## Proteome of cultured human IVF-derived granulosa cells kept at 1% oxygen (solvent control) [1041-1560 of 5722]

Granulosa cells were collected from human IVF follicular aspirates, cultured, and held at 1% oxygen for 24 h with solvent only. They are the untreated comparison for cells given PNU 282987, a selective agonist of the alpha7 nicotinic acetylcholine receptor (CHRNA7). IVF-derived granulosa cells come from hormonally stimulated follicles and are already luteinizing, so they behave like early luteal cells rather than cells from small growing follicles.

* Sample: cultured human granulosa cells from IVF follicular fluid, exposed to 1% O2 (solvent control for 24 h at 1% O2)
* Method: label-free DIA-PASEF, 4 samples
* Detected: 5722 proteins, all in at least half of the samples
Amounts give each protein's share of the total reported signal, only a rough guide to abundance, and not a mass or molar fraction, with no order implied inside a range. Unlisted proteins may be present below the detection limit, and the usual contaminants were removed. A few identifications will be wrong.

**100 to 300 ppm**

| gene name | name |
| --- | --- |
| A2ML1 | Alpha-2-macroglobulin-like protein 1 |
| ABAT | 4-aminobutyrate aminotransferase, mitochondrial |
| ABCD3 | ATP-binding cassette sub-family D member 3 |
| ABCF1 | ATP-binding cassette sub-family F member 1 |
| ACADSB | Short/branched chain specific acyl-CoA dehydrogenase, mitochondrial |
| ACIN1 | Apoptotic chromatin condensation inducer in the nucleus |
| ACOT1 | Acyl-coenzyme A thioesterase 1 |
| ACOT9 | Acyl-coenzyme A thioesterase 9, mitochondrial |
| ACP1 | Low molecular weight phosphotyrosine protein phosphatase |
| ACP3 | Prostatic acid phosphatase |
| ACSL3 | Fatty acid CoA ligase Acsl3 |
| ACTL6A | Actin-like protein 6A |
| ACTR1A | Alpha-centractin |
| ADAM9 | Disintegrin and metalloproteinase domain-containing protein 9 |
| ADD1 | Alpha-adducin |
| ADI1 | Acireductone dioxygenase |
| AFG3L2 | Mitochondrial inner membrane m-AAA protease component AFG3L2 |
| AGFG1 | Arf-GAP domain and FG repeat-containing protein 1 |
| AHCYL1 | S-adenosylhomocysteine hydrolase-like protein 1 |
| AHSA1 | Activator of 90 kDa heat shock protein ATPase homolog 1 |
| AK1 | Adenylate kinase isoenzyme 1 |
| AKAP12 | A-kinase anchor protein 12 |
| AKR7A2 | Aflatoxin B1 aldehyde reductase member 2 |
| ALDH1A3 | Retinaldehyde dehydrogenase 3 |
| ALDH1B1 | Aldehyde dehydrogenase X, mitochondrial |
| ALDH6A1 | Methylmalonate-semialdehyde/malonate-semialdehyde dehydrogenase [acylating], mitochondrial |
| ALDH7A1 | Alpha-aminoadipic semialdehyde dehydrogenase |
| ALG2 | Alpha-1,3/1,6-mannosyltransferase ALG2 |
| ALG5 | Dolichyl-phosphate beta-glucosyltransferase |
| ALOX12 | Polyunsaturated fatty acid lipoxygenase ALOX12 |
| AMPD2 | AMP deaminase 2 |
| ANXA11 | Annexin A11 |
| ANXA4 | Annexin A4 |
| AOC3 | Amine oxidase [copper-containing] 3 |
| APEH | Acylamino-acid-releasing enzyme |
| APOO | MICOS complex subunit MIC26 |
| APPL2 | DCC-interacting protein 13-beta |
| ARFIP1 | Arfaptin-1 |
| ARHGAP1 | Rho GTPase-activating protein 1 |
| ARHGAP17 | Rho GTPase-activating protein 17 |
| ARHGAP18 | Rho GTPase-activating protein 18 |
| ARHGEF7 | Rho guanine nucleotide exchange factor 7 |
| ARPC3 | Actin-related protein 2/3 complex subunit 3 |
| ARPC5L | Actin-related protein 2/3 complex subunit 5-like protein |
| ASAH1 | Acid ceramidase |
| ASPH | Aspartyl/asparaginyl beta-hydroxylase |
| ASS1 | Argininosuccinate synthase |
| ATAD3A | ATPase family AAA domain-containing protein 3A |
| ATL3 | Atlastin-3 |
| ATP5PB | ATP synthase peripheral stalk subunit b, mitochondrial |
| ATP6V1E1 | V-type proton ATPase subunit E 1 |
| ATXN10 | Ataxin-10 |
| ATXN2L | Ataxin-2-like protein |
| BAG2 | BAG family molecular chaperone regulator 2 |
| BANF1 | Barrier-to-autointegration factor |
| BAX | Apoptosis regulator BAX |
| BLMH | Bleomycin hydrolase |
| C2CD2 | C2 domain-containing protein 2 |
| CACYBP | Calcyclin-binding protein |
| CAPN2 | Calpain-2 catalytic subunit |
| CAPRIN1 | Caprin-1 |
| CARS1 | Cysteine--tRNA ligase, cytoplasmic |
| CAST | Calpastatin |
| CAT | Catalase |
| CBX1 | Chromobox protein homolog 1 |
| CCAR2 | Cell cycle and apoptosis regulator protein 2 |
| CCDC124 | Coiled-coil domain-containing protein 124 |
| CD46 | Membrane cofactor protein |
| CDC5L | Cell division cycle 5-like protein |
| CDK5RAP3 | CDK5 regulatory subunit-associated protein 3 |
| CDV3 | Protein CDV3 homolog |
| CEBPB | CCAAT/enhancer-binding protein beta |
| CERS2 | Ceramide synthase 2 |
| CHID1 | Chitinase domain-containing protein 1 |
| CHP1 | Calcineurin B homologous protein 1 |
| CIAPIN1 | Anamorsin |
| CLCC1 | Chloride channel CLIC-like protein 1 |
| CLINT1 | Clathrin interactor 1 |
| CLPTM1 | Putative lipid scramblase CLPTM1 |
| CLU | Clusterin |
| CLUH | Clustered mitochondria protein homolog |
| COASY | Bifunctional coenzyme A synthase |
| COBLL1 | Cordon-bleu protein-like 1 |
| COL1A1 | Collagen alpha-1(I) chain |
| COL1A2 | Collagen alpha-2(I) chain |
| COL6A2 | Collagen alpha-2(VI) chain |
| COPS3 | COP9 signalosome complex subunit 3 |
| COPS4 | COP9 signalosome complex subunit 4 |
| COPS5 | COP9 signalosome complex subunit 5 |
| CORO1B | Coronin-1B |
| COX6B1 | Cytochrome c oxidase subunit 6B1 |
| CPNE1 | Copine-1 |
| CPSF6 | Cleavage and polyadenylation specificity factor subunit 6 |
| CPT1A | Carnitine O-palmitoyltransferase 1, liver isoform |
| CRK | Adapter molecule crk |
| CRKL | Crk-like protein |
| CRTAP | Cartilage-associated protein |
| CRYZ | Quinone oxidoreductase |
| CSDE1 | Cold shock domain-containing protein E1 |
| CSE1L | Exportin-2 |
| CSNK2B | Casein kinase II subunit beta |
| CSRP2 | Cysteine and glycine-rich protein 2 |
| CTNNB1 | Catenin beta-1 |
| CTNND1 | Catenin delta-1 |
| CTPS1 | CTP synthase 1 |
| CUL4B | Cullin-4B |
| CUL7 | Cullin-7 |
| CYB5B | Cytochrome b5 type B |
| CYC1 | Cytochrome c1, heme protein, mitochondrial |
| CYRIB | CYFIP-related Rac1 interactor B |
| DCTN1 | Dynactin subunit 1 |
| DCTN3 | Dynactin subunit 3 |
| DDAH1 | N(G),N(G)-dimethylarginine dimethylaminohydrolase 1 |
| DDRGK1 | DDRGK domain-containing protein 1 |
| DDX1 | ATP-dependent RNA helicase DDX1 |
| DDX19A | ATP-dependent RNA helicase DDX19A |
| DDX21 | Nucleolar RNA helicase 2 |
| DDX23 | Probable ATP-dependent RNA helicase DDX23 |
| DDX46 | Probable ATP-dependent RNA helicase DDX46 |
| DEK | Protein DEK |
| DERL1 | Derlin-1 |
| DHX15 | ATP-dependent RNA helicase DHX15 |
| DIABLO | Diablo IAP-binding mitochondrial protein |
| DKC1 | H/ACA ribonucleoprotein complex subunit DKC1 |
| DLAT | Dihydrolipoyllysine-residue acetyltransferase component of pyruvate dehydrogenase complex, mitochondrial |
| DLD | Dihydrolipoyl dehydrogenase, mitochondrial |
| DNAJA1 | DnaJ homolog subfamily A member 1 |
| DNAJA2 | DnaJ homolog subfamily A member 2 |
| DNAJA3 | DnaJ homolog subfamily A member 3, mitochondrial |
| DNAJB1 | DnaJ homolog subfamily B member 1 |
| DNAJB11 | DnaJ homolog subfamily B member 11 |
| DNAJC11 | DnaJ homolog subfamily C member 11 |
| DPH5 | Diphthine methyl ester synthase |
| DPM3 | Dolichol-phosphate mannosyltransferase subunit 3 |
| DPP3 | Dipeptidyl peptidase 3 |
| DPP4 | Dipeptidyl peptidase 4 |
| DPYSL2 | Dihydropyrimidinase-related protein 2 |
| DR1 | Protein Dr1 |
| DSG3 | Desmoglein-3 |
| DUSP3 | Dual specificity protein phosphatase 3 |
| DYNC1LI1 | Cytoplasmic dynein 1 light intermediate chain 1 |
| DYNLL1 | Dynein light chain 1, cytoplasmic |
| DYNLRB1 | Dynein light chain roadblock-type 1 |
| ECI2 | Enoyl-CoA delta isomerase 2 |
| EFTUD2 | 116 kDa U5 small nuclear ribonucleoprotein component |
| EHD2 | EH domain-containing protein 2 |
| EIF1B | Eukaryotic translation initiation factor 1b |
| EIF2A | Eukaryotic translation initiation factor 2A |
| EIF3D | Eukaryotic translation initiation factor 3 subunit D |
| EIF3K | Eukaryotic translation initiation factor 3 subunit K |
| EIF3L | Eukaryotic translation initiation factor 3 subunit L |
| EIF4A2 | Eukaryotic initiation factor 4A-II |
| EIF4E | Eukaryotic translation initiation factor 4E |
| EIF5B | Eukaryotic translation initiation factor 5B |
| ELOB | Elongin-B |
| ELOVL5 | Very long chain fatty acid elongase 5 |
| EMG1 | Ribosomal RNA small subunit methyltransferase NEP1 |
| ERLIN1 | Erlin-1 |
| ERLIN2 | Erlin-2 |
| ETFDH | Electron transfer flavoprotein-ubiquinone oxidoreductase, mitochondrial |
| ETHE1 | Persulfide dioxygenase ETHE1, mitochondrial |
| F11R | Junctional adhesion molecule A |
| FADS1 | Acyl-CoA (8-3)-desaturase |
| FADS2 | Acyl-CoA 6-desaturase |
| FAM120A | Constitutive coactivator of PPAR-gamma-like protein 1 |
| FAM162A | Protein FAM162A |
| FARSB | Phenylalanine--tRNA ligase beta subunit |
| FBN1 | Fibrillin-1 |
| FEN1 | Flap endonuclease 1 |
| FERMT2 | Fermitin family homolog 2 |
| FHL1 | Four and a half LIM domains protein 1 |
| FKBP8 | Peptidyl-prolyl cis-trans isomerase FKBP8 |
| FKBP9 | Peptidyl-prolyl cis-trans isomerase FKBP9 |
| FLII | Protein flightless-1 homolog |
| FLOT1 | Flotillin-1 |
| FN1 | Fibronectin |
| G3BP1 | Ras GTPase-activating protein-binding protein 1 |
| GAA | Lysosomal alpha-glucosidase |
| GALM | Galactose mutarotase |
| GALNT1 | Polypeptide N-acetylgalactosaminyltransferase 1 |
| GAR1 | H/ACA ribonucleoprotein complex subunit 1 |
| GARS1 | Glycine--tRNA ligase |
| GATD3 | Glutamine amidotransferase-like class 1 domain-containing protein 3, mitochondrial |
| GBA1 | Lysosomal acid glucosylceramidase |
| GCLM | Glutamate--cysteine ligase regulatory subunit |
| GFUS | GDP-L-fucose synthase |
| GGCT | Gamma-glutamylcyclotransferase |
| GGH | Gamma-glutamyl hydrolase |
| GK | Glycerol kinase |
| GLG1 | Golgi apparatus protein 1 |
| GLRX | Glutaredoxin-1 |
| GLS | Glutaminase kidney isoform, mitochondrial |
| GNA13 | Guanine nucleotide-binding protein subunit alpha-13 |
| GNAI1 | Guanine nucleotide-binding protein G(i) subunit alpha-1 |
| GNAS | Guanine nucleotide-binding protein G(s) subunit alpha isoforms short |
| GOLM2 | Protein GOLM2 |
| GORASP2 | Golgi reassembly-stacking protein 2 |
| GPR107 | Protein GPR107 |
| GPX8 | Probable glutathione peroxidase 8 |
| GRAMD1A | Protein Aster-A |
| GRB2 | Growth factor receptor-bound protein 2 |
| GRSF1 | G-rich sequence factor 1 |
| GSDMD | Gasdermin-D |
| GSN | Gelsolin |
| GSS | Glutathione synthetase |
| GSTK1 | Glutathione S-transferase kappa 1 |
| GTF2I | General transcription factor II-I |
| HCFC1 | Host cell factor 1 |
| HDGFL2 | Hepatoma-derived growth factor-related protein 2 |
| HDHD3 | Haloacid dehalogenase-like hydrolase domain-containing protein 3 |
| HDHD5 | Haloacid dehalogenase-like hydrolase domain-containing 5 |
| HEBP1 | Heme-binding protein 1 |
| HEXA | Beta-hexosaminidase subunit alpha |
| HGS | Hepatocyte growth factor-regulated tyrosine kinase substrate |
| HIBADH | 3-hydroxyisobutyrate dehydrogenase, mitochondrial |
| HINT2 | Adenosine 5'-monophosphoramidase HINT2 |
| HMGB3 | High mobility group protein B3 |
| HMGN1 | Non-histone chromosomal protein HMG-14 |
| HMOX1 | Heme oxygenase 1 |
| HNRNPH2 | Heterogeneous nuclear ribonucleoprotein H2 |
| HSD11B2 | 11-beta-hydroxysteroid dehydrogenase type 2 |
| HSD17B7 | 3-keto-steroid reductase/17-beta-hydroxysteroid dehydrogenase 7 |
| HSDL1 | Inactive hydroxysteroid dehydrogenase-like protein 1 |
| IARS2 | Isoleucine--tRNA ligase, mitochondrial |
| IDE | Insulin-degrading enzyme |
| IDH2 | Isocitrate dehydrogenase [NADP], mitochondrial |
| IDH3A | Isocitrate dehydrogenase [NAD] subunit alpha, mitochondrial |
| IFI16 | Gamma-interferon-inducible protein 16 |
| IGF2BP2 | Insulin-like growth factor 2 mRNA-binding protein 2 |
| IMPA1 | Inositol monophosphatase 1 |
| IMPDH2 | Inosine-5'-monophosphate dehydrogenase 2 |
| INTS1 | Integrator complex subunit 1 |
| IST1 | IST1 homolog |
| ITGA3 | Integrin alpha-3 |
| ITGAV | Integrin alpha-V |
| ITPA | Inosine triphosphate pyrophosphatase |
| IVD | Isovaleryl-CoA dehydrogenase, mitochondrial |
| JAGN1 | Protein jagunal homolog 1 |
| KARS1 | Lysine--tRNA ligase |
| KCTD12 | BTB/POZ domain-containing protein KCTD12 |
| KDSR | 3-ketodihydrosphingosine reductase |
| KLHL4 | Kelch-like protein 4 |
| KPNA6 | Importin subunit alpha-7 |
| LACTB | Serine beta-lactamase-like protein LACTB, mitochondrial |
| LAMB2 | Laminin subunit beta-2 |
| LAMTOR3 | Ragulator complex protein LAMTOR3 |
| LAP3 | Cytosol aminopeptidase |
| LARP1 | La-related protein 1 |
| LEMD2 | LEM domain-containing protein 2 |
| LETM1 | Mitochondrial proton/calcium exchanger protein |
| LGALS3 | Galectin-3 |
| LIMS1 | LIM and senescent cell antigen-like-containing domain protein 1 |
| LMF2 | Lipase maturation factor 2 |
| LNPK | Endoplasmic reticulum junction formation protein lunapark |
| LPCAT1 | Lysophosphatidylcholine acyltransferase 1 |
| LPCAT3 | Lysophospholipid acyltransferase 5 |
| LRRFIP1 | Leucine-rich repeat flightless-interacting protein 1 |
| LSM6 | U6 snRNA-associated Sm-like protein LSm6 |
| LSM8 | U6 snRNA-associated Sm-like protein LSm8 |
| LUC7L2 | Putative RNA-binding protein Luc7-like 2 |
| MAGED2 | Melanoma-associated antigen D2 |
| MAGOH/MAGOHB | Protein mago nashi homolog |
| MAP1B | Microtubule-associated protein 1B |
| MAPRE1 | Microtubule-associated protein RP/EB family member 1 |
| MCAM | Cell surface glycoprotein MUC18 |
| MCTS1 | Malignant T-cell-amplified sequence 1 |
| ME1 | NADP-dependent malic enzyme |
| MECP2 | Methyl-CpG-binding protein 2 |
| MGARP | Protein MGARP |
| MIX23 | Protein MIX23 |
| MMP14 | Matrix metalloproteinase-14 |
| MOB1B/MOB1A | MOB kinase activator 1B |
| MOB4 | MOB-like protein phocein |
| MPI | Mannose-6-phosphate isomerase |
| MRPL12 | Large ribosomal subunit protein bL12m |
| MRTO4 | mRNA turnover protein 4 homolog |
| MT-CO2 | Cytochrome c oxidase subunit 2 |
| MT2A | Metallothionein-2 |
| MTCH2 | Mitochondrial carrier homolog 2 |
| MTHFD1L | Monofunctional C1-tetrahydrofolate synthase, mitochondrial |
| MTPN | Myotrophin |
| MTX1 | Metaxin-1 |
| MXRA7 | Matrix-remodeling-associated protein 7 |
| MYBBP1A | Myb-binding protein 1A |
| MYG1 | MYG1 exonuclease |
| MYOF | Myoferlin |
| NARS1 | Asparagine--tRNA ligase, cytoplasmic |
| NCBP1 | Nuclear cap-binding protein subunit 1 |
| NDC1 | Nucleoporin NDC1 |
| NDRG2 | Protein NDRG2 |
| NDUFA11 | NADH dehydrogenase [ubiquinone] 1 alpha subcomplex subunit 11 |
| NDUFA13 | NADH dehydrogenase [ubiquinone] 1 alpha subcomplex subunit 13 |
| NDUFA2 | NADH dehydrogenase [ubiquinone] 1 alpha subcomplex subunit 2 |
| NDUFA8 | NADH dehydrogenase [ubiquinone] 1 alpha subcomplex subunit 8 |
| NDUFA9 | NADH dehydrogenase [ubiquinone] 1 alpha subcomplex subunit 9, mitochondrial |
| NDUFAB1 | Acyl carrier protein, mitochondrial |
| NDUFB3 | NADH dehydrogenase [ubiquinone] 1 beta subcomplex subunit 3 |
| NDUFS3 | NADH dehydrogenase [ubiquinone] iron-sulfur protein 3, mitochondrial |
| NDUFS8 | NADH dehydrogenase [ubiquinone] iron-sulfur protein 8, mitochondrial |
| NDUFV1 | NADH dehydrogenase [ubiquinone] flavoprotein 1, mitochondrial |
| NEU1 | Sialidase-1 |
| NFKB2 | Nuclear factor NF-kappa-B p100 subunit |
| NIT2 | Omega-amidase NIT2 |
| NMT1 | Glycylpeptide N-tetradecanoyltransferase 1 |
| NNT | NAD(P) transhydrogenase, mitochondrial |
| NOLC1 | Nucleolar and coiled-body phosphoprotein 1 |
| NOP2 | 28S rRNA (cytosine(4447)-C(5))-methyltransferase |
| NPC1 | NPC intracellular cholesterol transporter 1 |
| NPLOC4 | Nuclear protein localization protein 4 homolog |
| NSUN2 | RNA cytosine C(5)-methyltransferase NSUN2 |
| NT5DC1 | 5'-nucleotidase domain-containing protein 1 |
| NUP214 | Nuclear pore complex protein Nup214 |
| OSBP | Oxysterol-binding protein 1 |
| OXCT1 | Succinyl-CoA:3-ketoacid coenzyme A transferase 1, mitochondrial |
| P3H1 | Prolyl 3-hydroxylase 1 |
| PABPN1 | Polyadenylate-binding protein 2 |
| PACS1 | Phosphofurin acidic cluster sorting protein 1 |
| PALM2AKAP2 | PALM2-AKAP2 fusion protein |
| PAM | Peptidyl-glycine alpha-amidating monooxygenase |
| PANX1 | Pannexin-1 |
| PARP1 | Poly [ADP-ribose] polymerase 1 |
| PBXIP1 | Pre-B-cell leukemia transcription factor-interacting protein 1 |
| PCYOX1 | Prenylcysteine oxidase 1 |
| PDCD10 | Programmed cell death protein 10 |
| PDCD5 | Programmed cell death protein 5 |
| PDCD6 | Programmed cell death protein 6 |
| PDXK | Pyridoxal kinase |
| PELP1 | Proline-, glutamic acid- and leucine-rich protein 1 |
| PEPD | Xaa-Pro dipeptidase |
| PFAS | Phosphoribosylformylglycinamidine synthase |
| PFDN1 | Prefoldin subunit 1 |
| PFDN6 | Prefoldin subunit 6 |
| PFKFB3 | 6-phosphofructo-2-kinase/fructose-2,6-bisphosphatase 3 |
| PGAM5 | Serine/threonine-protein phosphatase PGAM5, mitochondrial |
| PGM3 | Phosphoacetylglucosamine mutase |
| PGP | Glycerol-3-phosphate phosphatase |
| PHC2 | Polyhomeotic-like protein 2 |
| PHEX | Phosphate-regulating neutral endopeptidase PHEX |
| PITPNB | Phosphatidylinositol transfer protein beta isoform |
| PLBD2 | Putative phospholipase B-like 2 |
| PLXNB2 | Plexin-B2 |
| PMPCA | Mitochondrial-processing peptidase subunit alpha |
| PMPCB | Mitochondrial-processing peptidase subunit beta |
| PMVK | Phosphomevalonate kinase |
| PNN | Pinin |
| PNP | Purine nucleoside phosphorylase |
| PPAT | Amidophosphoribosyltransferase |
| PPM1G | Protein phosphatase 1G |
| PPP1R13L | RelA-associated inhibitor |
| PPP1R7 | Protein phosphatase 1 regulatory subunit 7 |
| PPP2R2A | Serine/threonine-protein phosphatase 2A 55 kDa regulatory subunit B alpha isoform |
| PPP2R5E | Serine/threonine-protein phosphatase 2A 56 kDa regulatory subunit epsilon isoform |
| PREB | Guanine nucleotide-exchange factor SEC12 |
| PREP | Prolyl endopeptidase |
| PRKAR2A | cAMP-dependent protein kinase type II-alpha regulatory subunit |
| PRKCA | Protein kinase C alpha type |
| PRKRA | Interferon-inducible double-stranded RNA-dependent protein kinase activator A |
| PRMT5 | Protein arginine N-methyltransferase 5 |
| PRPF6 | Pre-mRNA-processing factor 6 |
| PRPF8 | Pre-mRNA-processing-splicing factor 8 |
| PRPS2 | Ribose-phosphate pyrophosphokinase 2 |
| PRXL2A | Peroxiredoxin-like 2A |
| PSIP1 | PC4 and SFRS1-interacting protein |
| PSMA5 | Proteasome subunit alpha type-5 |
| PSMB2 | Proteasome subunit beta type-2 |
| PSMB3 | Proteasome subunit beta type-3 |
| PSMB5 | Proteasome subunit beta type-5 |
| PSMB9 | Proteasome subunit beta type-9 |
| PSMC4 | 26S proteasome regulatory subunit 6B |
| PSMD5 | 26S proteasome non-ATPase regulatory subunit 5 |
| PSMD9 | 26S proteasome non-ATPase regulatory subunit 9 |
| PTBP3 | Polypyrimidine tract-binding protein 3 |
| PTGFRN | Prostaglandin F2 receptor negative regulator |
| PTPN1 | Tyrosine-protein phosphatase non-receptor type 1 |
| PTRHD1 | Putative peptidyl-tRNA hydrolase PTRHD1 |
| PUF60 | Poly(U)-binding-splicing factor PUF60 |
| PYGL | Glycogen phosphorylase, liver form |
| PYM1 | Partner of Y14 and mago |
| QDPR | Dihydropteridine reductase |
| QKI | KH domain-containing RNA-binding protein QKI |
| RAB10 | Ras-related protein Rab-10 |
| RAB13 | Ras-related protein Rab-13 |
| RAB21 | Ras-related protein Rab-21 |
| RAB5A | Ras-related protein Rab-5A |
| RAB8B | Ras-related protein Rab-8B |
| RAB9A | Ras-related protein Rab-9A |
| RAE1 | mRNA export factor RAE1 |
| RALA | Ras-related protein Ral-A |
| RALB | Ras-related protein Ral-B |
| RANGAP1 | Ran GTPase-activating protein 1 |
| RAVER1 | Ribonucleoprotein PTB-binding 1 |
| RBBP4 | Histone-binding protein RBBP4 |
| RBBP7 | Histone-binding protein RBBP7 |
| RBMX | RNA-binding motif protein, X chromosome |
| REEP5 | Receptor expression-enhancing protein 5 |
| RER1 | Protein RER1 |
| REXO2 | Oligoribonuclease, mitochondrial |
| RHEB | GTP-binding protein Rheb |
| RHOC | Rho-related GTP-binding protein RhoC |
| RHOG | Rho-related GTP-binding protein RhoG |
| RMDN3 | Regulator of microtubule dynamics protein 3 |
| RNPEP | Aminopeptidase B |
| RO60 | RNA-binding protein RO60 |
| RPA1 | Replication protein A 70 kDa DNA-binding subunit |
| RPL24 | Large ribosomal subunit protein eL24 |
| RPL8 | Large ribosomal subunit protein uL2 |
| RPS10 | Small ribosomal subunit protein eS10 |
| RPS24 | Small ribosomal subunit protein eS24 |
| RRP1 | Ribosomal RNA processing protein 1 homolog A |
| RTF2 | Replication termination factor 2 |
| RTRAF | RNA transcription, translation and transport factor protein |
| SART3 | Spliceosome associated factor 3, U4/U6 recycling protein |
| SBDS | Ribosome maturation protein SBDS |
| SCAMP2 | Secretory carrier-associated membrane protein 2 |
| SCAMP3 | Secretory carrier-associated membrane protein 3 |
| SEC16A | Protein transport protein Sec16A |
| SEC23IP | SEC23-interacting protein |
| SEC24D | Protein transport protein Sec24D |
| SELENOT | Thioredoxin reductase-like selenoprotein T |
| SEPTIN10 | Septin-10 |
| SERPINB5 | Serpin B5 |
| SERPINB9 | Serpin B9 |
| SERPINE1 | Plasminogen activator inhibitor 1 |
| SF1 | Splicing factor 1 |
| SF3A1 | Splicing factor 3A subunit 1 |
| SF3A3 | Splicing factor 3A subunit 3 |
| SGPL1 | Sphingosine-1-phosphate lyase 1 |
| SGTA | Small glutamine-rich tetratricopeptide repeat-containing protein alpha |
| SH3GL1 | Endophilin-A2 |
| SH3GLB1 | Endophilin-B1 |
| SKIC8 | Superkiller complex protein 8 |
| SKP1 | S-phase kinase-associated protein 1 |
| SLC25A11 | Mitochondrial 2-oxoglutarate/malate carrier protein |
| SLC25A13 | Electrogenic aspartate/glutamate antiporter SLC25A13, mitochondrial |
| SLC25A24 | Mitochondrial adenyl nucleotide antiporter SLC25A24 |
| SLC30A1 | Proton-coupled zinc antiporter SLC30A1 |
| SLC35B2 | Adenosine 3'-phospho 5'-phosphosulfate transporter 1 |
| SLC7A5 | Large neutral amino acids transporter small subunit 1 |
| SMAD3 | Mothers against decapentaplegic homolog 3 |
| SMARCA5 | SWI/SNF-related matrix-associated actin-dependent regulator of chromatin subfamily A member 5 |
| SMARCC2 | SWI/SNF complex subunit SMARCC2 |
| SNRNP200 | U5 small nuclear ribonucleoprotein 200 kDa helicase |
| SNRNP40 | U5 small nuclear ribonucleoprotein 40 kDa protein |
| SNX1 | Sorting nexin-1 |
| SNX3 | Sorting nexin-3 |
| SNX6 | Sorting nexin-6 |
| SON | Protein SON |
| SPCS3 | Signal peptidase complex subunit 3 |
| SQLE | Squalene monooxygenase |
| SRC | Proto-oncogene tyrosine-protein kinase Src |
| SRP72 | Signal recognition particle subunit SRP72 |
| SRRT | Serrate RNA effector molecule homolog |
| STAU1 | Double-stranded RNA-binding protein Staufen homolog 1 |
| STK24 | Serine/threonine-protein kinase 24 |
| STX12 | Syntaxin-12 |
| STX7 | Syntaxin-7 |
| SUPT16H | FACT complex subunit SPT16 |
| TAP1 | Antigen peptide transporter 1 |
| TAPBP | Tapasin |
| TBC1D23 | TBC1 domain family member 23 |
| TBCB | Tubulin-folding cofactor B |
| TBL2 | Transducin beta-like protein 2 |
| TCERG1 | Transcription elongation regulator 1 |
| TEX264 | Testis-expressed protein 264 |
| TFAM | Transcription factor A, mitochondrial |
| TIPRL | TIP41-like protein |
| TMED1 | Transmembrane emp24 domain-containing protein 1 |
| TMED5 | Transmembrane emp24 domain-containing protein 5 |
| TMOD3 | Tropomodulin-3 |
| TMUB1 | Transmembrane and ubiquitin-like domain-containing protein 1 |
| TNKS1BP1 | 182 kDa tankyrase-1-binding protein |
| TNS1 | Tensin-1 |
| TOMM70 | Mitochondrial import receptor subunit TOM70 |
| TOR1AIP1 | Torsin-1A-interacting protein 1 |
| TP53BP1 | TP53-binding protein 1 |
| TPD52 | Tumor protein D52 |
| TPM1 | Tropomyosin alpha-1 chain |
| TPP1 | Tripeptidyl-peptidase 1 |
| TPR | Nucleoprotein TPR |
| TRA2A | Transformer-2 protein homolog alpha |
| TRA2B | Transformer-2 protein homolog beta |
| TRMT112 | Multifunctional methyltransferase subunit TRM112-like protein |
| TRPV2 | Transient receptor potential cation channel subfamily V member 2 |
| TSFM | Elongation factor Ts, mitochondrial |
| TSG101 | Tumor susceptibility gene 101 protein |
| TTC1 | Tetratricopeptide repeat protein 1 |
| TTLL12 | Tubulin--tyrosine ligase-like protein 12 |
| TXNL1 | Thioredoxin-like protein 1 |
| TYMP | Thymidine phosphorylase |
| U2AF1 | Splicing factor U2AF 35 kDa subunit |
| UBA2 | SUMO-activating enzyme subunit 2 |
| UBA6 | Ubiquitin-like modifier-activating enzyme 6 |
| UBAP2L | Ubiquitin-associated protein 2-like |
| UBE2G2 | Ubiquitin-conjugating enzyme E2 G2 |
| UBE2V1 | Ubiquitin-conjugating enzyme E2 variant 1 |
| UNC45A | Protein unc-45 homolog A |
| UQCRB | Cytochrome b-c1 complex subunit 7 |
| UQCRH | Cytochrome b-c1 complex subunit 6, mitochondrial |
| UROD | Uroporphyrinogen decarboxylase |
| USP10 | Ubiquitin carboxyl-terminal hydrolase 10 |
| USP11 | Ubiquitin carboxyl-terminal hydrolase 11 |
| USP7 | Ubiquitin carboxyl-terminal hydrolase 7 |
| VAMP3 | Vesicle-associated membrane protein 3 |
| VAPB | Vesicle-associated membrane protein-associated protein B/C |
| VBP1 | Prefoldin subunit 3 |
| WARS1 | Tryptophan--tRNA ligase, cytoplasmic |
| WBP2 | WW domain-binding protein 2 |
| WDR18 | WD repeat-containing protein 18 |
| WFS1 | Wolframin |
| XPO1 | Exportin-1 |
| XRN2 | 5'-3' exoribonuclease 2 |
| YIPF5 | Protein YIPF5 |
| YTHDF2 | YTH domain-containing family protein 2 |
| ZC3HAV1 | Zinc finger CCCH-type antiviral protein 1 |
| ZNF428 | Zinc finger protein 428 |

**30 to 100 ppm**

| gene name | name |
| --- | --- |
| ARGLU1 | Arginine and glutamate-rich protein 1 |
| CXADR | Coxsackievirus and adenovirus receptor |
| NECTIN2 | Nectin-2 |
| OBSL1 | Obscurin-like protein 1 |
| SERPINB13 | Serpin B13 |